Title: TCA cycle intermediates and lactate in gastrocnemius of sedentary mdx mice

The mdx mouse carries a nonsense mutation in the dystrophin gene and is the standard model of Duchenne muscular dystrophy. Because dystrophin is lost, neuronal nitric oxide synthase is also displaced from the muscle membrane. Gastrocnemius from sedentary adult males was snap frozen and analysed with a targeted GC-MS assay of lactate, 2-hydroxyglutarate and citric acid cycle intermediates.

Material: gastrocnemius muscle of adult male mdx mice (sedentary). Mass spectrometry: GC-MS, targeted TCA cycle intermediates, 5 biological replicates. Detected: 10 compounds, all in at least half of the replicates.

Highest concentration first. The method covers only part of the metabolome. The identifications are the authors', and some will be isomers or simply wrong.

  Lactic acid
  2-Oxoglutaric acid
  Fumaric acid
  Malic acid
  Citric acid
  Succinic acid
  Isocitric acid
  2-Hydroxyglutaric acid
  cis-Aconitic acid
  Oxaloacetic acid

Lactate dominates this panel, followed by 2-oxoglutarate, fumarate and malate. Oxaloacetate is the lowest of the measured compounds, which is expected for a labile intermediate kept scarce in tissue.